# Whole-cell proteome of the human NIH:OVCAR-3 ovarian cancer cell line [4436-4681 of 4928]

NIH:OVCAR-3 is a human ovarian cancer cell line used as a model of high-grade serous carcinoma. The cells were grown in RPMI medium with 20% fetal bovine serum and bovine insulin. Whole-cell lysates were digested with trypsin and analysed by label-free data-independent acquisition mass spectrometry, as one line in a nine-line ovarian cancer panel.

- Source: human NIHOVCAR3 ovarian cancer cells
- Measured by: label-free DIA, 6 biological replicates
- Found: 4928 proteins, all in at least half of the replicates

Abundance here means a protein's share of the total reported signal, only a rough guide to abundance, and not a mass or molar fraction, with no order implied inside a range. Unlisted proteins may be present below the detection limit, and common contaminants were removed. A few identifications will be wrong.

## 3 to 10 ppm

- AAR2
- ACBD7
- ACOT11
- ACTR5
- ADA
- AGO3/AGO2/AGO1
- AHDC1
- ANK2
- AP4M1
- APIP
- ARG2
- ARHGEF10
- ARL2BP
- ASF1A
- ATF7IP
- ATG13
- ATG2A
- ATP11C
- AURKB
- B2M
- BCL9L
- BET1
- BET1L
- BLOC1S1
- BORCS7
- C1GALT1C1
- C2orf49
- CAMSAP2
- CAV1
- CCNY
- CEP78
- CHAC2
- CHEK2
- CHMP1A
- CHTF18
- CNOT11
- COG6
- COG7
- COL4A1
- COQ5
- COQ6
- CTDP1
- CWC22
- CYP20A1
- CYP2S1
- DDX28
- DECR2
- DHRS1
- DHX40
- DNAAF2
- DNAJC21
- DNMBP
- DPYSL2
- DUS2
- DYNLT3
- ECE1
- ECSIT
- EDEM3
- EGLN1
- EHBP1L1
- EP400
- ERBIN
- ESS2
- EXOSC1
- EYA3
- EYA4
- FAHD2A
- FAM177A1
- FECH
- FHIP2A
- FKBP15
- FNDC3B
- FRA10AC1
- GALNT1
- GGA1
- GID8
- GIT2
- GK2
- GNB1L
- GNPAT
- GRAMD2B
- GRB10
- GRHL2
- GTF2E2
- GTSE1
- GXYLT1
- HAUS2
- HDAC8
- HELZ2
- HLA-B
- HMGCR
- HOOK2
- HPDL
- HS2ST1
- HSDL1
- HTRA2
- ICAM1
- IDH3G
- IKBKG
- INPP5K
- INTS7
- ITGA6
- JAK1
- KCTD1
- KCTD12
- KDM2B
- KIF3B
- KIN
- LAMA2
- LAMC2
- LGALS8
- LGALS9
- LGMN
- LIMD1
- LMBR1
- LPCAT4
- LSM1
- LTBP1
- MAEA
- MAGED1
- MALSU1
- MDP1
- MED12
- MED21
- MICU1
- MICU2
- MINK1
- MKLN1
- MOCS2
- MPLKIP
- MRM1
- MRPL32
- MRPS31
- MTIF2
- MTMR10
- MTSS2
- NABP2
- NCOR1
- NEDD1
- NES
- NFIC
- NR2C2AP
- NSMCE3
- NT5C3B
- NT5DC3
- NUDT1
- OARD1
- OBSL1
- OTUD7B
- OXSM
- PALMD
- PCCA
- PCIF1
- PEAK1
- PHLDA2
- PHYHD1
- PIK3CB
- PIP4K2A
- PLEKHA1
- PLEKHG3
- PLTP
- POGLUT3
- POM121C
- POMGNT2
- PPP1R18
- PPP1R3D
- PRAME
- PRKACB
- PRKAG2
- PRKCD
- PRPF38B
- PSME3IP1
- PUDP
- PYGM
- RALB
- RASSF2
- RBKS
- RBL1
- RBM19
- RBPMS
- RETREG3
- RFX1
- RGCC
- RIOK1
- RNF220
- RNF7
- S100A1
- SCAMP2
- SDF4
- SEC14L2
- SFT2D2
- SGSH
- SLC30A9
- SLMAP
- SMAD4
- SMIM20
- SMYD3
- SNX8
- SOX17
- SP100
- SPAG5
- SPNS1
- SPTY2D1
- STK38
- STOM
- STRIP1
- SUZ12
- TAF4
- TAF6
- TAF8
- TAP1
- TBC1D2B
- THEMIS2
- THOC7
- THYN1
- TJP3
- TMEM201
- TMEM209
- TMEM237
- TMEM245
- TMEM63A
- TMT1B
- TRAPPC12
- TRIO
- TRIT1
- TSR3
- TTC5
- TTK
- UCKL1
- UQCRH
- USP32
- VASN
- VKORC1
- VPS26B
- VPS33B
- VPS37B
- VPS50
- WAC
- WASHC4
- WDR89
- WT1
- XYLT2
- YRDC
- ZC3H13
- ZGPAT
- ZMAT2